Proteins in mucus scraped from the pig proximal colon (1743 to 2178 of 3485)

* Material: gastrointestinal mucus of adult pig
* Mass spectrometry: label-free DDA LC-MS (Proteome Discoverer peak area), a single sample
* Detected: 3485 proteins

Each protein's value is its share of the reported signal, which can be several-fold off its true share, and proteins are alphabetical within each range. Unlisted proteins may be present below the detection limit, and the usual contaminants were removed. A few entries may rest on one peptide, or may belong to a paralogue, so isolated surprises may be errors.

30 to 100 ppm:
ATPase H+ transporting V1 subunit E1 (A0A5G2QGM6); ABR activator of RhoGEF and GTPase (ABR); Adenylosuccinate synthetase isozyme 2 (ADSS2); A-kinase anchoring protein 8 (AKAP8); Uncharacterized protein (AKT1); Uncharacterized protein (ALG9); Aly/REF export factor (ALYREF); Ankyrin repeat domain 44 (ANKRD44); Anoctamin (ANO10); Amyloid beta precursor like protein 2 (APLP2); Uncharacterized protein (APPL1); Rho GTPase activating protein 4 (ARHGAP4); V-type proton ATPase subunit G (ATP6V1G1); Bridging integrator 2 (BIN2); C2 calcium dependent domain containing 5 (C2CD5).
Chromosome 5 open reading frame 51 (C5orf51); Caveolin-2 (CAV2); CD276 molecule (CD276); CD2-associated protein (CD2AP); Uncharacterized protein (CDK11B); Uncharacterized protein (CFH); Cytokine induced apoptosis inhibitor 1 (CIAPIN1); Uncharacterized protein (CLASP2); Cytidine monophosphate N-acetylneuraminic acid synthetase (CMAS); CCR4-NOT transcription complex subunit 9 (CNOT9); Quinone oxidoreductase (CRYZ); C-terminal binding protein 1 (CTBP1); Cystathionine gamma-lyase (CTH); Cathepsin C (CTSC); Death associated protein 3 (DAP3).
Dimethylarginine dimethylaminohydrolase 1 (DDAH1); Uncharacterized protein (DKC1); DnaJ heat shock protein family (Hsp40) member C6 (DNAJC6); Dynamin 3 (DNM3); Ethylmalonyl-CoA decarboxylase 1 (ECHDC1); Uncharacterized protein (EGFR); Eukaryotic translation initiation factor 3 subunit I (EIF3I); Eukaryotic translation initiation factor 6 (EIF6); Phenylalanine--tRNA ligase alpha subunit (FARSA); Farnesyl-diphosphate farnesyltransferase 1 (FDFT1); N-acetylgalactosamine-6-sulfatase (GALNS); Polypeptide N-acetylgalactosaminyltransferase (GALNT1); GM2 ganglioside activator (GM2A); Uncharacterized protein (GOLGA2); Phospholipid hydroperoxide glutathione peroxidase (GPX4).
HDGF like 3 (HDGFL3); Beta-hexosaminidase (HEXA); Haptoglobin (HP); Heat shock protein 105 kDa isoform 1 (HSPH1); Interferon gamma receptor 1 (IFNGR1); Interferon stimulated exonuclease gene 20 (ISG20); Jumonji domain containing 6, arginine demethylase and lysine hydroxylase (JMJD6); Potassium channel tetramerization domain containing 12 (KCTD12); Uncharacterized protein KIAA2013 (KIAA2013); KRR1 small subunit processome component (KRR1); Lon peptidase 2, peroxisomal (LONP2); Lysophosphatidylcholine acyltransferase 1 (LPCAT1); LPS responsive beige-like anchor protein (LRBA); Leucine rich repeats and calponin homology domain containing 1 (LRCH1); LSM7 homolog, U6 small nuclear RNA and mRNA degradation associated (LSM7).
Mago homolog, exon junction complex subunit (MAGOH); Mitogen-activated protein kinase kinase 6 (MAP2K6); Mitogen-activated protein kinase kinase kinase (MAP3K10); Microtubule-associated protein (MAP4); MIA SH3 domain ER export factor 3 (MIA3); Mitochondrial calcium uptake 2 (MICU2); 55 kDa erythrocyte membrane protein isoform 1 (MPP1); 39S ribosomal protein L19, mitochondrial (MRPL19); Mitochondrial ribosomal protein L9 (MRPL9); Macrophage stimulating 1 receptor (MST1R); Marginal zone B-and B1-cell-specific protein (MZB1); Neutral cholesterol ester hydrolase 1 isoform b (NCEH1); Uncharacterized protein (NUCB2); Nuclear transport factor 2 (NUTF2); Succinyl-CoA:3-ketoacid coenzyme A transferase 1, mitochondrial (OXCT1).
Poly [ADP-ribose] polymerase (PARP14); Proliferating cell nuclear antigen (PCNA); Programmed cell death 6 (PDCD6); Phospholipase D family member 3 (PLD3); Protein phosphatase 1 regulatory subunit 1B (PPP1R1B); Protein phosphatase 2 regulatory subunit B'delta (PPP2R5D); Protein phosphatase 4 regulatory subunit 2 (PPP4R2); cAMP-dependent protein kinase type I-alpha regulatory subunit (PRKAR1A); Pre-mRNA processing factor 31 (PRPF31); Protein tyrosine kinase 2 beta (PTK2B); RAB3 GTPase activating protein catalytic subunit 1 (RAB3GAP1); RAB3 GTPase activating non-catalytic protein subunit 2 (RAB3GAP2); Ribokinase (RBKS); LisH domain and HEAT repeat-containing protein KIAA1468 homolog isoform X4 (RELCH); Ribosomal RNA processing 12 homolog (RRP12).
SCO cytochrome c oxidase assembly protein 1 (SCO1); Protein scribble homolog (SCRIB); Serpin family F member 2 (SERPINF2); Serpin family G member 1 (SERPING1); Splicing factor 3a subunit 3 (SF3A3); Uncharacterized protein (SH3BP1); SH3 domain containing GRB2 like, endophilin B2 (SH3GLB2); Sigma non-opioid intracellular receptor 1 (SIGMAR1); Mitochondrial glutamate carrier 1 isoform X1 (SLC25A22); Sphingomyelin phosphodiesterase 2 (SMPD2); Sorting nexin (SNX18); SON DNA binding protein (SON); Spondin 1 (SPON1); Serine palmitoyltransferase long chain base subunit 1 (SPTLC1); S1 RNA binding domain 1 (SRBD1).
SRSF protein kinase 1 (SRPK1); Serrate, RNA effector molecule (SRRT); Signal transducer and activator of transcription 2 (STAT2); STIP1 homology and U-box containing protein 1 (STUB1); Small ubiquitin-related modifier 2 (SUMO2); Transporter 1, ATP binding cassette subfamily B member (TAP1); Thyroid hormone receptor associated protein 3 (THRAP3); GOLD domain-containing protein (TMED5); Tyrosine kinase non receptor 1 (TNK1); Mitochondrial import receptor subunit TOM70 (TOMM70); DNA topoisomerase 2-alpha (TOP2A); Torsin family 4 member A (TOR4A); Tripeptidyl peptidase 1 (TPP1); Translationally-controlled tumor protein (TPT1); Ts translation elongation factor, mitochondrial (TSFM).
Tissue specific transplantation antigen P35B (TSTA3); UDP-N-acetylglucosamine pyrophosphorylase 1 (UAP1); UFM1 specific peptidase 2 (UFSP2); Unc-45 myosin chaperone A (UNC45A); V-SNARE coiled-coil homology domain-containing protein (VAMP3); Exportin 7 (XPO7); Zinc finger protein 207 (ZNF207).

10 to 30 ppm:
Aladin WD repeat nucleoporin (AAAS); Acetoacetyl-CoA synthetase (AACS); ATP binding cassette subfamily B member 8 (ABCB8); ATP-binding cassette, sub-family F (GCN20), member 2 (ABCF2); 3-ketoacyl-CoA thiolase, mitochondrial (ACAA2); ACB domain-containing protein (ACBD3); Acyl-CoA thioesterase 9 (ACOT9); Acyl-coenzyme A oxidase (ACOX1); Acyl-CoA synthetase long chain family member 1 (ACSL1); Adenosine deaminase (ADA); Adhesion regulating molecule 1 (ADRM1); Aryl hydrocarbon receptor interacting protein (AIP); Adenylate kinase isoenzyme 1 (AK1); A-kinase (PRKA) anchor protein 3 (AKAP3); Protein AMBP (AMBP); Muellerian-inhibiting factor (AMH); Adaptor related protein complex 1 associated regulatory protein (AP1AR); AP-3 complex subunit beta (AP3B1); Apolipoprotein O like (APOOL); ArfGAP with RhoGAP domain, ankyrin repeat and PH domain 1 (ARAP1); ADP ribosylation factor GTPase activating protein 3 (ARFGAP3); Rho GTPase activating protein 17 (ARHGAP17); Rho GTPase activating protein 18 (ARHGAP18); Rho guanine nucleotide exchange factor 2 (ARHGEF2); Asparagine synthetase [glutamine-hydrolyzing] (ASNS); Atlastin GTPase 2 (ATL2); Uncharacterized protein (ATP6V0C).
V-type proton ATPase subunit C (ATP6V1C1); Uncharacterized protein (BAX); Bridging integrator 3 (BIN3); 3'(2'), 5'-bisphosphate nucleotidase 1 (BPNT1); BRO1 domain and CAAX motif containing (BROX); Transcription factor BTF3 (BTF3); Chromosome 15 open reading frame 48 (C15orf48); Caspase 10 (CASP10); Uncharacterized protein (CBX3); Cell division cycle and apoptosis regulator 1 (CCAR1); Uncharacterized protein (CD2); Uncharacterized protein (CD48); CDP-diacylglycerol--inositol 3-phosphatidyltransferase (CDIPT); CDK5 regulatory subunit associated protein 3 (CDK5RAP3); CDV3 homolog (CDV3); Uncharacterized protein (CGN); Chromodomain helicase DNA binding protein 5 (CHD5); Creatine kinase M-type (CKM); ATP-dependent Clp protease proteolytic subunit (CLPP); ATP-dependent Clp protease ATP-binding subunit clpX-like, mitochondrial isoform X2 (CLPX); Contactin 5 (CNTN5); Component of oligomeric golgi complex 5 (COG5); Collagen type XIV alpha 1 chain (COL14A1); Collagen type II alpha 1 chain (COL2A1); Collagen type VI alpha 2 chain (COL6A2); COP9 signalosome subunit 8 (COPS8); Ubiquinone biosynthesis protein COQ4 homolog, mitochondrial (COQ4).
Cytochrome c oxidase assembly homolog COX15 (COX15); Crooked neck pre-mRNA splicing factor 1 (CRNKL1); Lambda-crystallin homolog (CRYL1); Casein kinase 1 delta (CSNK1D); Cleavage stimulation factor subunit 2 (CSTF2); Cleavage stimulation factor subunit 2 tau variant (CSTF2T); CTP synthase (CTPS1); Cathepsin Z (CTSZ); GLOBIN domain-containing protein (CYGB); Uncharacterized protein (CYP20A1); Cytochrome P450 3A29 (CYP3A29); Drebrin like (DBNL); CAP-Gly domain-containing protein (DCTN1); Dynactin subunit 2 (DCTN2); Damage specific DNA binding protein 1 (DDB1); RNA helicase (DDX18); DEAD-box helicase 46 (DDX46); Uncharacterized protein (DECR1); Density-regulated protein (DENR); Trans-1,2-dihydrobenzene-1,2-diol dehydrogenase (DHDH); Dmx like 1 (DMXL1); DnaJ heat shock protein family (Hsp40) member A3 (DNAJA3); Dedicator of cytokinesis 7 (DOCK7); Dynein light intermediate chain (DYNC1LI1); Enoyl-CoA hydratase domain containing 2 (ECHDC2); Endothelial differentiation related factor 1 (EDF1); Early endosome antigen 1 (EEA1).
EH domain containing 2 (EHD2); Enoyl-CoA hydratase and 3-hydroxyacyl CoA dehydrogenase (EHHADH); Eukaryotic translation initiation factor 1 (EIF1); Eukaryotic translation initiation factor 2A (EIF2A); Uncharacterized protein (EIF3D); Uncharacterized protein (EMC4); Erythrocyte membrane protein band 4.1 like 4B (EPB41L4B); Erythrocyte membrane protein band 4.1 like 5 (EPB41L5); EPS8 like 3 (EPS8L3); Eukaryotic peptide chain release factor subunit 1 isoform 1 (ETF1); Fatty acid-binding protein, adipocyte (FABP4); Family with sequence similarity 111 member B (FAM111B); Family with sequence similarity 234 member A (FAM234A); Family with sequence similarity 98 member B (FAM98B); Uncharacterized protein (FBXO6); F-box protein 7 (FBXO7); Fetuin B (FETUB); Four and a half LIM domains 2 (FHL2); Peptidylprolyl isomerase (FKBP3); Peptidylprolyl isomerase (FKBP5); Formin like 1 (FMNL1); FMR1 autosomal homolog 1 (FXR1); Galactokinase (GALK1); Grancalcin (GCA); Gamma-glutamyl carboxylase (GGCX); GH3 domain containing (GHDC); AIG1-type G domain-containing protein (GIMAP7).
GIPC PDZ domain containing family member 2 (GIPC2); Glucuronic acid epimerase (GLCE); Guanine monophosphate synthase (GMPS); Glucosamine-6-phosphate isomerase (GNPDA1); Golgi integral membrane protein 4 (GOLIM4); Glutathione peroxidase (GPX1); Peptidase S1 domain-containing protein (GZMH); Hepatocyte growth factor-regulated tyrosine kinase substrate (HGS); Hexokinase domain containing 1 (HKDC1); 3-hydroxy-3-methylglutaryl-CoA synthase 1 (HMGCS1); High mobility group nucleosome-binding domain-containing protein 5 (HMGN5); Hydroxysteroid dehydrogenase like 2 (HSDL2); Heparan sulfate proteoglycan 2 (HSPG2); RING-type domain-containing protein (I3LFU3); Uncharacterized protein (ICAM1); G domain-containing protein (IFI44); Interferon induced with helicase C domain 1 (IFIH1); Uncharacterized protein (IGBP1); Insulin like growth factor 2 mRNA binding protein 2 (IGF2BP2); IKAROS family zinc finger 2 (IKZF2); IKAROS family zinc finger 3 (IKZF3); Uncharacterized protein (INF2); Inositol polyphosphate-5-phosphatase D (INPP5D); Importin 9 (IPO9); Integrin subunit alpha 1 (ITGA1); Inter-alpha-trypsin inhibitor heavy chain H4 (ITIH4); Janus kinase 1 (JAK1).
Kinesin-like protein (KIF13B); Importin subunit alpha (KPNA2); Karyopherin subunit alpha 3 (KPNA3); Endoribonuclease LACTB2 (LACTB2); La ribonucleoprotein domain family member 1 (LARP1); Uncharacterized protein (LCT); LEO1 homolog, Paf1/RNA polymerase II complex component (LEO1); RRM domain-containing protein (LOC100154044); Fumarylacetoacetase-like C-terminal domain-containing protein (LOC100522130); Cytochrome b-c1 complex subunit 10 (LOC100524239); Uncharacterized protein (LOC100526209); Uncharacterized protein (LOC102165849); Leucine rich repeats and calponin homology domain containing 3 (LRCH3); Leucine rich repeat containing 47 (LRRC47); LUC7 like 3 pre-mRNA splicing factor (LUC7L3); Lumican (LUM); Magnesium transporter 1 (MAGT1); Alpha-mannosidase (MAN2B1); Mitogen-activated protein kinase kinase kinase kinase 1 (MAP4K1); Microtubule associated protein RP/EB family member 1 (MAPRE1); Metallo-beta-lactamase domain containing 1 (MBLAC1); Membrane bound O-acyltransferase domain containing 7 (MBOAT7); DNA helicase (MCM6); Myocyte enhancer factor 2D (MEF2D); Uncharacterized protein (MFF); Mitochondrial intermediate peptidase (MIPEP); MAX dimerization protein MLX (MLX).
Mov10 RISC complex RNA helicase (MOV10); MRE11 homolog, double strand break repair nuclease (MRE11); Mitochondrial ribosomal protein L2 (MRPL2); Mitochondrial ribosomal protein L41 (MRPL41); Mitochondrial ribosomal protein L54 (MRPL54); Mitochondrial ribosomal protein S27 (MRPS27); MRP-S28 domain-containing protein (MRPS35); Ribosome assembly factor mrt4 (MRTO4); Membrane spanning 4-domains A1 (MS4A1); Metastasis associated 1 family member 3 (MTA3); Mitochondrial translational initiation factor 2 (MTIF2); SEA domain-containing protein (MUC13); Myosin IG (MYO1G); Myosin VA (MYO5A); Myosin VC (MYO5C); N(alpha)-acetyltransferase 25, NatB auxiliary subunit (NAA25); Inactive N-acetylated-alpha-linked acidic dipeptidase-like protein 2 (NAALADL2); NSF attachment protein gamma (NAPG); Nuclear autoantigenic sperm protein (NASP); ATP-dependent (S)-NAD(P)H-hydrate dehydratase (NAXD); Neuroblastoma amplified sequence (NBAS); Cytoplasmic protein (NCK1); NCK associated protein 1 (NCKAP1); NADH dehydrogenase [ubiquinone] 1 alpha subcomplex subunit 12 (NDUFA12); NADH dehydrogenase ubiquinone 1 beta subcomplex subunit 7 (NDUFB7); Uncharacterized protein (NELFB); NF-kappa-B inhibitor-interacting Ras-like protein 2 isoform a (NKIRAS2).
N-myristoyltransferase 1 (NMT1); Nucleolar and coiled-body phosphoprotein 1 (NOLC1); NADPH oxidase activator 1 (NOXA1); Nuclear receptor binding protein 1 (NRBP1); Nuclear casein kinase and cyclin dependent kinase substrate 1 (NUCKS1); NudC domain containing 2 (NUDCD2); Nucleoporin 205 (NUP205); Nucleoporin 62 (NUP62); Oxoglutarate dehydrogenase like (OGDHL); UDP-N-acetylglucosamine--peptide N-acetylglucosaminyltransferase 110 kDa subunit (OGT); Prolyl 3-hydroxylase 1 (P3H1); 3'-phosphoadenosine 5'-phosphosulfate synthase 2 (PAPSS2); Pyruvate carboxylase (PC); PCI domain containing 2 (PCID2); Protein-L-isoaspartate(D-aspartate) O-methyltransferase (PCMT1); Programmed cell death 10 (PDCD10); Phosphodiesterase 4D interacting protein (PDE4DIP); Protein pelota homolog (PELO); Peroxisomal biogenesis factor 14 (PEX14); Phosphatidylinositol-5-phosphate 4-kinase type 2 beta (PIP4K2B); Phosphatidylinositol transfer protein beta (PITPNB); Protein kinase N1 (PKN1); Phospholipid scramblase 1 (PLSCR1); Peptidyl-prolyl cis-trans isomerase (PPIL1); Protein phosphatase, Mg2+/Mn2+ dependent 1A (PPM1A); Protein phosphatase 1 regulatory subunit 9B (PPP1R9B); Serine/threonine-protein phosphatase 2A 56 kDa regulatory subunit (PPP2R5A).
Protein phosphatase 6 regulatory subunit 1 (PPP6R1); Protein kinase C (PRKCB_tv2); Uncharacterized protein (PRPS1); Uncharacterized protein (PRPS2); Proteasome subunit alpha type (PSMA1); Proteasome subunit alpha 4 (PSMA4); Proteasome subunit beta 2 (PSMB2); Proteasome activator complex subunit 3 (PSME3); Glutamine rich 1 (QRICH1); RAB31, member RAS oncogene family (RAB31); mRNA export factor (RAE1); RAN binding protein 2 (RANBP2); RAP2C, member of RAS oncogene family (RAP2C); RAS protein activator like 3 (RASAL3); Putative RNA-binding protein 15 isoform 2 (RBM15); Resistin (RETN); Rhophilin Rho GTPase binding protein 2 (RHPN2); Receptor interacting serine/threonine kinase 1 (RIPK1); Rho-associated protein kinase 2 (ROCK2); Replication protein A1 (RPA1); Small ribosomal subunit protein eS17 (RPS17); Ribosomal L1 domain containing 1 (RSL1D1); Ras suppressor protein 1 (RSU1); RUN and FYVE domain containing 1 (RUFY1); Deoxynucleoside triphosphate triphosphohydrolase SAMHD1 (SAMHD1); SET binding factor 1 (SBF1); Uncharacterized protein (SCP2).
Protein transport protein Sec24B isoform b (SEC24B); SEC24 homolog C, COPII coat complex component (SEC24C); SEC63 homolog, protein translocation regulator (SEC63); Serine hydroxymethyltransferase 2 (SHMT2); Solute carrier family 12 member 6 (SLC12A6); Solute carrier family 25 member 21 (SLC25A21); Solute carrier family 27 member 4 (SLC27A4); Aamy domain-containing protein (SLC3A1); Schlafen family member 11 (SLFN11); SWI/SNF related, matrix associated, actin dependent regulator of chromatin, subfamily e, member 1 (SMARCE1); Structural maintenance of chromosomes flexible hinge domain containing 1 (SMCHD1); U1 small nuclear ribonucleoprotein A (SNRPB2); Sorting nexin 4 (SNX4); Spermidine synthase (SRM); Signal recognition particle 54 kDa protein (SRP54); SRP receptor subunit alpha (SRPRA); Serine and arginine repetitive matrix 1 (SRRM1); Serine/arginine repetitive matrix 2 (SRRM2); Uncharacterized protein (SRSF9); Syntaxin 8 (STX8); Syntaxin binding protein 3 (STXBP3); Sad1 and UNC84 domain containing 2 (SUN2); Tyrosine-protein kinase (SYK); Symplekin (SYMPK); Spectrin repeat containing nuclear envelope protein 2 (SYNE2); TBC1 domain family member 10A (TBC1D10A); TBC1 domain family member 15 (TBC1D15).
TFCD_C domain-containing protein (TBCD); F-box-like/WD repeat-containing protein TBL1XR1 isoform 1 (TBL1XR1); Transducin beta like 2 (TBL2); Treacle ribosome biogenesis factor 1 (TCOF1); Tuftelin-interacting protein 11 (TFIP11); Thymocyte nuclear protein 1 (THYN1); Mitochondrial import inner membrane translocase subunit TIM44 (TIMM44); Mitochondrial import inner membrane translocase subunit TIM50 (TIMM50); Tight junction protein 1 (TJP1); Cell cycle control protein (TMEM30A); Uncharacterized protein (TMX4); Tripartite motif-containing protein 15 (TRIM15); Tripartite motif containing 25 (TRIM25); Tripartite motif containing 28 (TRIM28); Translin (TSN); TSR1 ribosome maturation factor (TSR1); Tetratricopeptide repeat domain 38 (TTC38); Uncharacterized protein (TXNRD2); UDP-N-acetylglucosamine pyrophosphorylase 1 like 1 (UAP1L1); UBIQUITIN_CONJUGAT_2 domain-containing protein (UBE2J1); Uncharacterized protein (UBE4A); Uridine 5'-monophosphate synthase (UMPS); Ubiquitin carboxyl-terminal hydrolase (USP15); Vav guanine nucleotide exchange factor 1 (VAV1); VPS18 core subunit of CORVET and HOPS complexes (VPS18); Vacuolar protein sorting-associated protein 28 homolog (VPS28); Uncharacterized protein (VPS45).
von Willebrand factor (VWF); WASH complex subunit 4 (WASHC4); WD repeat and FYVE domain containing 3 (WDFY3); WD repeat domain 5 (WDR5); XPA binding protein 2 (XAB2); Exportin-T (XPOT); Tyrosine-protein kinase (YES1); Yip1 domain family member 3 (YIPF3); Zinc finger CCCH-type containing 18 (ZC3H18); Zinc finger protein 471 (ZNF471); Zinc finger Ran-binding domain-containing protein 2 (ZRANB2); Zw10 kinetochore protein (ZW10).